## Danio rerio clip2, CAP-GLY domain-containing linker protein 2

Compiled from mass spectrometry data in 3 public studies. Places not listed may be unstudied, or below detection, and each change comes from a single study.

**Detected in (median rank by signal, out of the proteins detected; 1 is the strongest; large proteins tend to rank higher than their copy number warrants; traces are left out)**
  larval trunk  #450 of 5700 (1 study)
  embryo  #3500 of 7700 (1 study)
  PAC2 cells  #3600 of 6400 (1 study)

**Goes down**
  zebrafish PAC2 embryonic cell line cultured cells; day 28 (late stationary phase) vs day 4 (early exponential phase): 1.6-fold (n=3)
  zebrafish PAC2 embryonic cell line cultured cells; day 18 (early stationary phase) vs day 7 (mid-exponential phase): 1.5-fold (n=3)